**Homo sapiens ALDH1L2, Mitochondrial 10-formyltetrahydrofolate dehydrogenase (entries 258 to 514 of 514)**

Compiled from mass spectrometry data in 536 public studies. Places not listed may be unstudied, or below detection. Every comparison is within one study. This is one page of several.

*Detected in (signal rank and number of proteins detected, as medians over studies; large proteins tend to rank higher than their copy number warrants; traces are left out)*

- lung  rank 2900 of 5300 (6 studies, 1700 to 4600)
- iPSC-derived cardioids  rank 2700 of 4600 (1 study)
- vertebra  rank 3100 of 5700 (1 study)
- tumor  rank 3200 of 6200 (1 study)
- A549 cells (Homo sapiens with Influenza A virus)  rank 3900 of 8800 (2 studies, 2400 to 5300)
- embryonic stem cells  rank 3700 of 8100 (2 studies, 2800 to 4600)
- A549-ACE2 cells  rank 3100 of 5700 (2 studies, 3000 to 3300)
- right atrium  rank 3100 of 5300 (1 study)
- articular chondrocytes  rank 3600 of 7200 (1 study)
- Huh7 cells  rank 4200 of 9800 (3 studies, 3900 to 6400)
- esophagus  rank 3300 of 5900 (2 studies, 2800 to 3700)
- HCT116 cells  rank 4500 of 11000 (1 study)
- testis  rank 3300 of 5700 (1 study)
- OV231 cells  rank 3700 of 7200 (1 study)
- Mast97 cells  rank 4100 of 8700 (1 study)
- MV4-11 cells  rank 3600 of 6700 (5 studies, 940 to 4100)
- metastatic pancreatic ductal adenocarcinoma tumor  rank 3700 of 7000 (1 study)
- limbal epithelial stem cells  rank 2900 of 4100 (1 study)
- PEO1 cells  rank 3600 of 6300 (1 study)
- A549-ACE2 cells (Homo sapiens with Severe acute respiratory syndrome coronavirus 2)  rank 3200 of 5200 (3 studies, 3100 to 3400)
- mammary epithelial and breast cancer cell lines  rank 3000 of 4300 (1 study)
- MCF-7 cells  rank 3900 of 7400 (4 studies, 1100 to 5000)
- OVCAR-8 cells  rank 3500 of 6000 (1 study)
- EA.hy926 cells  rank 4000 of 7900 (2 studies, 3600 to 4500)
- SK-OV-3 cells  rank 3200 of 4900 (1 study)
- lung adenocarcinoma cells  rank 3900 of 7100 (2 studies)
- transplanted colon organoids  rank 3200 of 4700 (1 study)
- 1321N1 cells  rank 4900 of 11000 (1 study)
- A549-ACE2 cells (Homo sapiens with Severe acute respiratory syndrome-related coronavirus)  rank 3300 of 4800 (1 study)
- MAST109 cells  rank 4500 of 8700 (1 study)
- CaOV3 cells  rank 3500 of 5000 (1 study)
- KCNR cells  rank 4600 of 8700 (1 study)
- BT-549 cells  rank 4200 of 7500 (1 study)
- HMC3 cells  rank 4400 of 8100 (2 studies, 4100 to 4700)
- skin tumor  rank 4000 of 6500 (1 study)
- HEL cells  rank 3700 of 5500 (1 study)
- iPSC-derived retinal pigment epithelium  rank 4500 of 7600 (1 study)
- induced pluripotent stem cells  rank 4500 of 7700 (2 studies, 4300 to 4700)
- iPSC-derived dopaminergic neurons  rank 4900 of 8800 (1 study)
- SH-SY5Y cells  rank 4900 of 8700 (7 studies, 1800 to 6400)
- A549-hACE2 cells (Homo sapiens with Severe acute respiratory syndrome coronavirus 2)  rank 4400 of 6700 (1 study)
- HMy2.C1R cells  rank 4800 of 7700 (1 study)
- A549-hACE2 cells  rank 4500 of 6700 (1 study)
- H441 cells  rank 4800 of 7600 (1 study)
- LPS141 cells  rank 5100 of 8200 (1 study)
- SW620 cells  rank 4800 of 7200 (2 studies, 4300 to 5200)
- liver endothelial cells  rank 5200 of 8400 (1 study)
- KM12SM cells  rank 4700 of 6700 (1 study)
- DAOY cells  rank 4800 of 7000 (1 study)
- SW480 cells  rank 5100 of 7900 (1 study)
- LS180 cells  rank 6100 of 11000 (1 study)
- BLM cells  rank 5200 of 7700 (1 study)
- MEL202 R625G-DEG cells  rank 5400 of 7900 (1 study)

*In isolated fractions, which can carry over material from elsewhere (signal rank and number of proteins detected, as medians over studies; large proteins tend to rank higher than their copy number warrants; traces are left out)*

- plasma cells, cell surface  rank 120 of 3500 (1 study)
- fibroblasts, organelles  rank 220 of 6700 (1 study)
- fibroblasts, mitochondria  rank 170 of 2300 (1 study)
- SH-SY5Y cells, mitochondria  rank 190 of 3000 (1 study)
- fibroblasts, organelles (Homo sapiens with Murine respirovirus)  rank 290 of 6700 (1 study)
- adipocytes, mitochondria  rank 160 of 2000 (1 study)
- MOLM-13 cells, mitochondria  rank 170 of 2100 (1 study)
- L363 cells, cell surface  rank 210 of 3000 (1 study)
- fibroblasts, nucleus  rank 350 of 6600 (1 study)
- fibroblasts, nucleus (Homo sapiens with Murine respirovirus)  rank 400 of 6600 (1 study)
- HEK293T cells, mitochondria  rank 280 of 2700 (2 studies, 220 to 340)
- foreskin fibroblasts, cytoplasm  rank 490 of 5900 (1 study)
- fibroblasts, mitochondria-enriched membranes  rank 360 of 3100 (1 study)
- AMO-1 cells, cell surface  rank 380 of 2600 (3 studies, 190 to 480)
- myeloma plasma cells, cell surface  rank 400 of 2000 (1 study)
- engineered vascular tissue, ECM-enriched extract (guanidine)  rank 840 of 7800 (1 study)
- MCF-12F cells, mitochondria  rank 490 of 2100 (1 study)
- engineered vascular tissue, soluble extract  rank 960 of 8100 (1 study)
- iPSC-derived cortical neurons, insoluble fraction  rank 680 of 3200 (1 study)
- stomach, ultrafiltrate below 10 kDa  rank 500 of 1700 (1 study)
- metastatic melanoma tissue, extracellular vesicles  rank 1100 of 6000 (1 study)
- RPMI 8226 cells, cell surface  rank 830 of 3400 (1 study)
- HEK293 cells, nucleoplasm  rank 880 of 3400 (1 study)
- IMR-90 cells, insoluble fraction  rank 1400 of 7300 (1 study)
- fibroblasts, cytosol  rank 1500 of 6100 (1 study)
- fibroblasts, cytosol (Homo sapiens with Murine respirovirus)  rank 1600 of 5900 (1 study)

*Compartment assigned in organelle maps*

- mitochondrion  U2OS cells, NCI-H1975 cells, NCI-H2009 cells, Flp-In 293 cells, MRC-5 cells, fibroblasts, HFFF2 cells, HEK293 cells, THP-1 cells, iNeurons, CFBE41o- cells, A549 cells

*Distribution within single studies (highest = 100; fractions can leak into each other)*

- HCC1187 cells 100, HCC70 cells 79, HCC1569 cells 70, HCC1937 cells 41, down to LCC2 cells 17
- HCC2157 cells 100, BT-549 cells 84, MDA-MB-468 cells 83, HCC1599 cells 82, down to MDA-MB-453 cells 36
- hepatic stellate cells 100, liver sinusoidal endothelial cells 15
- foreskin fibroblasts 100, induced pluripotent stem cells 6, embryoid bodies 5
- foreskin fibroblasts 100, embryoid bodies 16, embryonic stem cells 16
- foreskin fibroblasts 100, embryoid bodies 21, embryonic stem cells 17
- MOLM-13 cells 100, Kasumi-1 cells 51, MV4-11 cells 29, OCI-AML5 cells 29, down to NB4 cells 7
- COG-LL-402h cells 100, CCRF-SB cells 72, COG-LL-394h cells 64, Kasumi-2 cells 62, down to HPB-ALL cells 2
- COR-L24 cells 100, SU.86.86 cells 28, KYSE-270 cells 16
- foreskin fibroblasts 100
- iPSC-derived endothelial cells 100, induced pluripotent stem cells 7
- PANC-1 cells 100, SW1990 cells 97, HPAC cells 4
- GIN28 cells 100, astrocytes 98, GIN31 cells 61, GIN8 cells 37
- pancreatic stellate cells 100, PANC-1 and stellate cell co-culture 7
- A2780 cells 100, KURAMOCHI cells 28, SK-OV-3 cells 24, CaOV3 cells 22, down to ES-2 cells 10
- MCF10A cells 100, BT-549 cells 23, MDA-MB-231 cells 4
- fractions of HEK293T cells: SEC61b-positive ER membrane vesicles 100, whole 52, microsomes 11

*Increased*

- human 1BR3-hTERT immortalized fibroblasts | 6 Gy irradiation (48 h) vs untreated, in PBRM1 knockout cells | 2× (n=2)
- human 22Rv1 prostate cancer cells vs human RWPE-1 benign prostate epithelial cells | 22Rv1 prostate cancer cells vs benign RWPE-1 cells, both in MEM | 2.5× (n=3)
- human A1847 ovarian cancer cells | dBET6-resistant vs parental | quantified only in dBET6-resistant (n=4)
- human A1847 ovarian cancer cells | thalidomide-degrader-resistant vs parental | quantified only in Thal-resistant (n=4)
- human A375 melanoma cells | vemurafenib (24 h) vs untreated | 2.2× (n=3)
- human A549 cells | PR8 wild-type influenza A virus infection vs mock | 1.6× (n=6)
- human ASC/TERT1 adipose-derived mesenchymal stem cells carrying an empty vector | osteogenic induction for 14 days vs growth medium (day 0), mock control cells | 1.7× (n=3)
- human ASC/TERT1 adipose-derived mesenchymal stem cells carrying a control shRNA vector | osteogenic induction for 14 days vs growth medium (day 0), control shRNA cells | 1.8× (n=3)
- primary B cells isolated from human peripheral blood and cultured | EBV infection (2 days) vs uninfected | 2.3× (n=3)
- primary B cells isolated from human peripheral blood and cultured | EBV infection (4 days) vs uninfected | 5.4× (n=3)
- primary B cells isolated from human peripheral blood and cultured | EBV infection (7 days) vs uninfected | 9.4× (n=3)
- primary B cells isolated from human peripheral blood and cultured | EBV infection (14 days) vs uninfected | 19× (n=3)
- primary B cells isolated from human peripheral blood and cultured | EBV infection (28 days) vs uninfected | 21× (n=3)
- human bone marrow-derived mesenchymal stromal cells expanded in culture | adipogenic differentiation (14 days) vs undifferentiated | 1.7× (n=5)
- surgically resected breast tissue from patients with triple-negative breast cancer | triple-negative breast tumor vs matched adjacent non-tumor tissue | 1.8× (n=9)
- cultured human cells (FamC set) | Torin plus CK2 inhibitor vs Torin alone | 1.4× (n=4)
- extracellular matrix purified from cultured human dermal fibroblasts with inducible shRNA, treated with sorbitol | doxycycline-induced anti-PRSS35 shRNA vs anti-PRSS35 shRNA without doxycycline (DMSO) | 2.3× (n=3)
- normal human dermal fibroblasts cultured in vitro | conversion into adipocyte-like cells vs non-converted fibroblasts | 2.1× (n=6)
- frontal cortex tissue homogenates from human donors | Alzheimer's disease (Braak 4-6) vs non-demented controls (Braak 0-3) | 1.6× (n=30)
- mitochondria isolated from human HEK293 cells | YME1L siRNA vs control siRNA, in wild type | 1.6× (n=3)
- human HEK293 Flp-In T-REx cells | ATP5MG-tFT vs ILE-Deg-tFT expression | quantified only in ATP5MG-tFT (n=4)
- human HEK293 cells grown on galactose medium | HA-tagged Orf9b expression vs mock, in wild-type cells | 2.2× (n=4)
- human HEK293 cells | MFN2 knockout vs wild type | 3× (n=5)
- human HEK cells with inducible His-tagged SPG7 | doxycycline-induced wild-type SPG7 vs uninduced (DMSO) | 1.6× (n=5)
- human HEK cells with inducible His-tagged SPG7 | doxycycline-induced SPG7 E409Q vs uninduced (DMSO) | 3.7× (n=5)
- human HEK293T cells | DMAC1 knockout vs wild type | 3.1× (n=3)
- human HEK293T cells | NDUFA8 knockout vs wild type | 2.3× (n=3)
- human HEK293T cells | NDUFAF1 knockout vs wild type | 1.7× (n=3)
- human HEK293T cells | NDUFAF4 knockout vs wild type | 2.1× (n=3); this study has 3 more such comparisons
- human IMR-32 neuroblastoma cells stably transduced with shRNA lentivirus | PHLDA1 silencing vs control shRNA | 1.9× (n=5)
- NP-40-insoluble fraction of human IMR90 lung fibroblasts | replicative senescent vs proliferative | 1.8× (n=4)
- NP-40-insoluble fraction of human IMR90 lung fibroblasts | replicative senescent vs proliferative, both ATP-supplemented | 1.8× (n=4)
- NP-40-soluble fraction of human IMR90 lung fibroblasts | replicative senescent vs proliferative | 1.6× (n=4)
- total lysate of human IMR90 lung fibroblasts | replicative senescent vs proliferative | 1.7× (n=4)
- proliferative early-passage human IMR90 lung fibroblasts | DMAG-17 (3 days) vs untreated | 1.8× (n=3)
- proliferative early-passage human IMR90 lung fibroblasts | serum starvation (0.01% FBS, 1 day) vs complete medium | 4.5× (n=3)
- human hiPSC-derived Ngn2-induced neurons vs human hiPSCs | Ngn2-induced neurons (18 days) vs hiPSCs | 3.9× (n=2)
- H9 human embryonic stem cells differentiating into induced neurons by NGN2 induction | day 1 vs day 0 of neuronal differentiation | 2.1× (n=2)
- H9 human embryonic stem cells differentiating into induced neurons by NGN2 induction | day 2 vs day 0 of neuronal differentiation | 3.2× (n=2)
- H9 human embryonic stem cells differentiating into induced neurons by NGN2 induction | day 4 vs day 0 of neuronal differentiation | 3.3× (n=2)
- H9 human embryonic stem cells differentiating into induced neurons by NGN2 induction | day 6 vs day 0 of neuronal differentiation | 2.8× (n=2); this study has 3 more such comparisons
- human H9 embryonic stem cell-derived induced neurons at day 20 of differentiation | ATG12 knockout vs wild type | 1.3× (n=4)
- human iPSC-derived cells carrying doxycycline-inducible NGN2, cultured feeder-free | day 7 of neuronal induction vs undifferentiated iPSCs | quantified only in Day 7 neurons (n=3)
- human iPSC-derived cells carrying doxycycline-inducible NGN2, cultured feeder-free | day 14 of neuronal induction vs undifferentiated iPSCs | quantified only in Day 14 neurons (n=3)
- infrarenal abdominal aorta tissue from human adults | aneurysm tissue without thrombus vs control aorta | 2.8× (n=5)
- human iPSC-derived endothelial cells vs human induced pluripotent stem cells | iPSC-derived endothelial cells (day 21) vs undifferentiated iPSCs | 16× (n=3)
- human induced pluripotent stem cells differentiated into keratinocytes in culture | day 17 of differentiation vs day 0 | 2.1× (n=5)
- human KOLF2.1J iPSCs differentiated into neurons in culture | day 7 of neuronal differentiation vs undifferentiated iPSCs | 6.6× (n=5)
- human KOLF2.1J iPSCs differentiated into neurons in culture | day 10 of neuronal differentiation vs undifferentiated iPSCs | 11× (n=5)
- human KOLF2.1J iPSCs differentiated into neurons in culture | day 14 of neuronal differentiation vs undifferentiated iPSCs | 14× (n=5)
- human KOLF2.1J iPSCs differentiated into neurons in culture | day 21 of neuronal differentiation vs undifferentiated iPSCs | 12× (n=5)
- human KOLF2.1J iPSCs differentiated into neurons in culture | day 28 of neuronal differentiation vs undifferentiated iPSCs | 16× (n=5)
- human NGN3-inducible iPSC-derived neurons (NGN3m line) differentiated in culture | day 5 vs day 0 of doxycycline-induced NGN3 differentiation | quantified only in Day 5 (n=3)
- human NGN3-inducible iPSC-derived neurons (NGN3m line) differentiated in culture | day 5 vs day 3 of doxycycline-induced NGN3 differentiation | 3.3× (n=3)
- human K029A melanoma cells | pitavastatin (24 h) vs DMSO, in BRAF-inhibitor resistant cells | 1.6× (n=3)
- human K562 cells with SNORD127 gene inactivated | PMA vs untreated, in SNORD127-inactivated cells | 10× (n=3)
- human K562 cells with SNORD98 gene inactivated | PMA vs untreated, in SNORD98-inactivated cells | 4.5× (n=4)
- human K562 cells with SNORD91A gene inactivated | PMA vs untreated, in SNORD91A-inactivated cells | 6.2× (n=4)
- human imatinib-resistant ImR K562 cells transduced with shRNA | LIN28A shRNA knockdown vs scrambled shRNA | 1.4× (n=3)
- immortalized human KM155C25 skeletal muscle satellite cells | differentiation day 4 (96 h) vs proliferating myoblasts (day -1) | 1.8× (n=3)
- lung tissue of non-small cell lung cancer patients | lung tumor vs normal tumor-adjacent tissue | 2× (n=25)
- human LX-2 hepatic stellate cell line lysates | TGF-β1 vs untreated | 2.5× (n=6)
- human MCF10A cells | TGF-β1 (10 days) vs untreated | 1.4× (n=2)
- human MDA-MB-435 cells | CPYPP (10 µM, 24 h) vs untreated | 1.6× (n=2)
- human mesenchymal stem cells during induced adipogenic differentiation | day 2 vs day 0 of adipogenic induction, no inhibitor | 1.7× (n=3)
- human MP41 uveal melanoma cells expressing Cas9 with a doxycycline-inducible CDS2 sgRNA | doxycycline-induced CDS2 knockout vs DMSO vehicle | 2.3× (n=3)
- human MRC-5 lung fibroblast cells | baicalein vs control, both stimulated with TGF-β1 | 2.3× (n=3)
- primary human myotubes differentiated in culture from skeletal muscle myoblasts in serum-free medium | day 10 vs day 1 of differentiation, without IGF1 | 2.2× (n=4)
- primary human myotubes differentiated in culture from skeletal muscle myoblasts in serum-free medium | day 10 vs day 1 of differentiation, with IGF1 | 1.9× (n=4)
- human NCI-H1944 lung adenocarcinoma cells | IFN-γ (48 h) vs no IFN-γ, both with PTP4A1 siRNA | 1.7× (n=3)
- human OCI-Ly8 diffuse large B cell lymphoma cells | EZH2 inhibitor vs DMSO | 1.7× (n=4)
- human OCI-Ly8 diffuse large B cell lymphoma cells | DOT1L inhibitor plus EZH2 inhibitor vs DMSO | 1.6× (n=4)
- human PANC-1 pancreatic carcinoma cells | vvDD-IL2 vaccinia virus infection vs mock | 1.5× (n=4)
- human ReNcell neural stem cells differentiated into neurons | day 18 vs day 0 of neuronal induction, 2D culture | 1.4× (n=2)
- human ReNcell neural stem cells differentiated into neurons | day 18 vs day 0 of neuronal induction, 3D culture | 1.6× (n=2)
- retinoic acid-differentiated human SH-SY5Y neuroblastoma cells | BCH-HSP-C01 vs DMSO vehicle, in AP4B1 knockout cells | 1.8× (n=6)
- human SH-SY5Y neuroblastoma cells | differentiation for 10 days vs undifferentiated, wild type | 3.5× (n=3)
- human SK-ES-1 Ewing sarcoma cells with doxycycline-inducible EWSR1-FLI1 shRNA | doxycycline-induced EWSR1-FLI1 knockdown vs untreated | 1.7× (n=3)
- full-thickness skin biopsies from leg wounds of healthy older adults | 2 days after wounding vs 1 day after wounding | 1.3× (n=14)
- PMA-differentiated human THP-1 macrophages | MVA infection (12 h) vs mock-infected (12 h) | 1.6× (n=2)
- PMA-differentiated human THP-1 macrophages | MVA infection with cytosine arabinoside (12 h) vs mock-infected (12 h) | 1.6× (n=2)
- human naive pluripotent stem cells differentiated in 2D culture toward trophectoderm | 2% DMSO vs N2B27 medium without DMSO | 1.8×
- human U251 glioblastoma cells under continuous temozolomide treatment | temozolomide for 3 days vs untreated | 2× (n=5)
- human U251 glioblastoma cells under continuous temozolomide treatment | temozolomide for 6 days vs untreated | 1.7× (n=5)
- human U-2 OS osteosarcoma cells | CPSF6 knockdown vs non-silencing control, both at 37 °C | 1.8× (n=4)
- human U-2 OS osteosarcoma cells | CPSF6 knockdown vs non-silencing control, both at 39 °C | 1.9× (n=4)

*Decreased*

- human 22Rv1 prostate cancer cells | PeS-9 (4 µM, 48 h) vs DMSO vehicle | 2.1× (n=3)
- adrenal gland tissue from children | adrenocortical tumour vs normal adrenal tissue | 1.6× (n=32)
- primary human brain astrocytes cultured from healthy cortical tissue | SARS-CoV-2 infection vs mock | 1.5× (n=3)
- primary human brain astrocytes cultured from healthy cortical tissue | HIV-1 and SARS-CoV-2 co-infection vs mock | 1.5× (n=3)
- human BT-549 breast cancer cells vs human MCF-10A breast epithelial cells | BT-549 triple-negative breast cancer cells vs non-tumorigenic MCF-10A cells | 4.3× (n=9)
- engineered cardiac microtissues from human embryonic stem cell-derived cardiomyocytes and fibroblasts | hESC-macrophage engraftment vs no macrophages, day 3 | 1.8× (n=7)
- engineered cardiac microtissues from human embryonic stem cell-derived cardiomyocytes and fibroblasts | hESC-macrophage engraftment vs no macrophages, day 14 | 1.8× (n=9)
- adipocytes differentiated in culture from stromal vascular fraction cells of human subcutaneous adipose tissue | rosiglitazone vs solvent control | 1.5× (n=7)
- microdissected parenchymal regions of pancreas from pancreatic ductal adenocarcinoma patients | neoplastic parenchyma vs histologically healthy acinar parenchyma | 4× (n=9)
- human HCC827 lung adenocarcinoma cells | gefitinib-resistant HCC827/GR vs parental HCC827 | quantified only in HCC827 parental (n=3)
- human HEK293T cells | MLN4924 (2 µM, 24 h) vs DMSO | 1.7× (n=3)
- human HEK293T cells | chronic heat stress 39 °C for 4 days vs 37 °C, wild type | 8× (n=3)
- human HEK293T cells | chronic heat stress 39 °C for 4 days vs 37 °C, Hsp90α knockout | 5.5× (n=3)
- human HEK293T cells | chronic heat stress 39 °C for 4 days vs 37 °C, Hsp90β knockout | 6.8× (n=3)
- human HEK293T cells | MLN4924 vs DMSO in cysteine-free medium | 2× (n=4)
- human HFF-1 foreskin fibroblasts | HCMV infection (72 h) vs mock, in wild-type cells | 1.6× (n=4)
- human HT-1080 fibrosarcoma cells | elesclomol with CuCl2 vs vehicle (DMSO) | 1.7× (n=3)
- proliferative early-passage human IMR90 lung fibroblasts | Inflachromene (5 days) vs untreated | 2.1× (n=3)
- proliferative early-passage human IMR90 lung fibroblasts | hydrogen peroxide (2 h, lysed 24 h later) vs untreated | 2.2× (n=3)
- human induced pluripotent stem cells 201B7 vs human dermal fibroblasts HDF1388 in culture | iPSC 201B7 vs parental dermal fibroblasts | 50× (n=3)
- human K029A melanoma cells | chronic BRAF-inhibitor resistant vs parental, both DMSO-treated | 2.7× (n=3)
- human K562 leukemia cells | CDS2 knockout vs control sgRNA | 1.8× (n=4)
- human K562 cells stably transduced with a lentiviral vector | LIN28A overexpression vs empty vector | 1.5× (n=3)
- formalin-fixed paraffin-embedded kidney explant tissue from humans | diabetic kidney disease vs non-diseased kidney | 1.6× (n=5)
- human LUHMES cells differentiated towards neurons in culture | day 15 of differentiation vs day 0, wild type | 2× (n=3)
- FACS-sorted green-labelled human M1B26 cells (transformed MCF10A derivative) vs FACS-sorted red-labelled human MCF10A breast epithelial cells | transformed M1B26 cells vs MCF10A cells | 2.4× (n=5)
- human MDA-MB-231 breast cancer cells vs human MCF-10A breast epithelial cells | MDA-MB-231 triple-negative breast cancer cells vs non-tumorigenic MCF-10A cells | 26× (n=9)
- human OCI-AML3 acute myeloid leukemia cells with doxycycline-induced sgRNA expression | ALAS1 sgRNA vs scrambled sgRNA, 6 days after doxycycline | 1.5× (n=4)
- formalin-fixed paraffin-embedded pancreas tissue from people | acinar cell carcinoma vs normal | 40× (n=9)
- formalin-fixed paraffin-embedded pancreas tissue from people | pancreatoblastoma vs normal | 700× (n=9)
- formalin-fixed paraffin-embedded pancreas tissue from people | pancreatic ductal adenocarcinoma vs normal | 75× (n=9)
- formalin-fixed paraffin-embedded pancreas tissue from people | pancreatoblastoma vs acinar cell carcinoma | 18× (n=10)
- human PaTu-8988T pancreatic cancer cells | 500 nM brequinar (24 h) vs DMSO | 1.5× (n=3)
- human PaTu-8988T pancreatic cancer cells | 5 uM brequinar (24 h) vs DMSO | 1.4× (n=3)
- human PC3 prostate cancer cells vs human RWPE-1 benign prostate epithelial cells | PC3 prostate cancer cells vs benign RWPE-1 cells, both in MEM | 1.7× (n=3)
- laser-microdissected cells from formalin-fixed prostate tissue of a patient with signet ring cell carcinoma | signet ring carcinoma cells vs non-cancerous epithelial cells | 4× (n=3)
- human PSN1 pancreatic cancer cells | JNJ-64619178 plus indisulam (96 h) vs DMSO | 4× (n=8)
- human RD embryonal rhabdomyosarcoma cells | STAU1 knockdown vs control | 2.6× (n=3)
- human induced pluripotent stem cell-derived retinal pigment epithelium monolayers | 48 h after enzymatic dissociation vs undissociated monolayer | 1.6× (n=3)
- in vitro differentiated human SGBS adipocytes | 10 µM TBBPS vs DMSO (8 days) | 1.6× (n=4)
- PMA-differentiated human THP-1 macrophages vs human THP-1 cells | PMA-differentiated M0 macrophages vs undifferentiated THP-1 monocytes | 2.7× (n=3)
- human U2OS cells | EL133 vs Bardoxolone | 2.1× (n=4)
- human UM-Chor1 chordoma cells expressing Cas9 | TBXT-inhibiting DARPin D4 vs control DARPin E3_5, both with non-targeting sgRNA | 2.1× (n=3)
- human UM-Chor1 chordoma cells expressing Cas9 | TBXT-inhibiting DARPin D4 vs control DARPin E3_5, both with IGFBP3 knockout | 2.2× (n=3)
- tissue-engineered human veins | reconditioning with whole blood vs decellularized | 1.6× (n=15)

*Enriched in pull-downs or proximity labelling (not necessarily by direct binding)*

- streptavidin pull-downs of mitochondrial fractions from human cultured cells expressing TurboID (BF) fusions | NDUFA9 pull-down vs mitochondrial-targeted control, empty vector, DMSO | 3.3× (n=3)
- anti-FLAG pull-downs from human HEK Flp-In T-REx 293 cells | C-terminally FLAG-HA-tagged FAM98B pull-down vs parental cells without construct | 2.3× (n=3)
- streptavidin pull-downs of biotinylated proteins from human HEK293 cells expressing split-TurboID constructs | RAB5C-SAMM50 split-TurboID vs SAMM50 C-terminal half alone, both with Twinkle K319E expression | quantified only in RAB5C-SAMM50 split (n=4)
- endogenous immunopurifications from human HEK293A cells | YAP1 antibody IP in parental cells vs YAP1 antibody IP in YAP1 knockout cells | 5× (n=3)
- antibody-guided proximity-labeling pull-downs from human HEK293T cells | anti-SSBP1 antibody vs control IgG | 5.2× (n=3)
- antibody-guided proximity-labeling pull-downs from human HEK293T cells | anti-TOMM20 antibody vs control IgG | 5× (n=3)
- Strep affinity pull-downs from human HEK293T cells | TwinStrep-AMPK alpha1 pull-down vs vector control pull-down | 6.5× (n=3)
- anti-HA pull-downs from human HEK293T cells | HA-NS1 (F103/M106, G184) pull-down vs untransfected control | 2.9× (n=4)
- streptavidin pull-downs of APEX2-biotinylated proteins from human HEK293T cells | lysosomal APEX2 (LAMP1) vs cytosolic APEX2 (NES) | 3.8× (n=3)
- primary high-grade serous ovarian cancer cells derived from patient ascites and cultured ex vivo | 3D spheres enriched for cancer stem cells vs adherent 2D culture | 1.9× (n=10)
- anti-HA pull-downs from human SH-SY5Y cells stably expressing HA-FLAG-tagged proteins | HA-FLAG-CCNF pull-down vs HA-FLAG-TBC1D7 pull-down | 11× (n=3)

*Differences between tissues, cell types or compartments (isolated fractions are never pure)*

- Homo sapiens | embryonal carcinoma cells vs foreskin fibroblasts | quantified only in Fibroblasts (n=3)
- extracellular vesicles isolated by density gradient from postmortem brain tissue of individuals with Alzheimer's disease | density fraction 8 vs fraction 1 | 2.5× lower (n=5)
- archival FFPE triple-negative breast cancer tissue, laser-microdissected cellular neighborhoods | immune-enriched vs tumor-enriched cellular neighborhood | 5.9× higher (n=4)
- Homo sapiens | cancer-associated fibroblasts vs cancer cell lines | 49× higher (n=3)
- cortical brain tissue of healthy adult humans | isolated cerebral vessels vs bulk cortical tissue | 11× lower (n=4)
- Homo sapiens | embryonic stem cells vs foreskin fibroblasts | quantified only in Fibroblasts (n=3)
- Homo sapiens | fibroblasts vs embryonic stem cells | 2.5× higher (n=3)
- Homo sapiens | fibroblasts vs iPSCs | 17× higher (n=3)
- Homo sapiens | foreskin fibroblasts vs H9 embryonic stem cells | 6.3× higher (n=3)
- Homo sapiens | foreskin fibroblasts vs HS980 embryonic stem cells | 5.7× higher (n=3)
- Homo sapiens foreskin fibroblasts | nuclear vs cytoplasmic fraction, mock-infected | 4.5× lower (n=3)
- human HEK293T cells expressing cleavable epitope-tagged REEP5 | microsomes vs cell lysate | 2.8× lower (n=3)
- Homo sapiens | hepatic stellate cells vs hepatocytes | quantified only in Stellate cells (n=3)
- Homo sapiens | ductal organoids vs exocrine tissue | 6.9× lower (n=2)
- Homo sapiens | islets vs exocrine tissue, non-pregnant | 7.1× lower (n=6)
- Homo sapiens | stroma vs tumor epithelium | 6.4× higher (n=15)
- Homo sapiens | skull vs vertebra | 1.6× higher (n=15)
- Homo sapiens | whole adipose tissue vs stromal vascular fraction | 2.1× lower (n=7)